## Free fatty acids in serum of adult health-screening controls (Homo sapiens)

Serum was collected from adults attending a hospital health-screening centre who had no acute illness and a normal chest radiograph. They were chosen to match sepsis patients with ARDS in age and sex. Free fatty acids were quantified by targeted gas chromatography–mass spectrometry.

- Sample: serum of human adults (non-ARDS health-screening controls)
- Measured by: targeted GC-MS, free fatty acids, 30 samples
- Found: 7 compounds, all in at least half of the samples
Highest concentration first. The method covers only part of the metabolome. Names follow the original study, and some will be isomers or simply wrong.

Palmitic acid; Stearic acid; Oleic acid; Linoleic acid; Arachidonic acid; Docosahexaenoic acid; FA 14:0.

Palmitic, stearic and oleic acids lead the profile. The polyunsaturated arachidonic and docosahexaenoic acids are present at lower levels.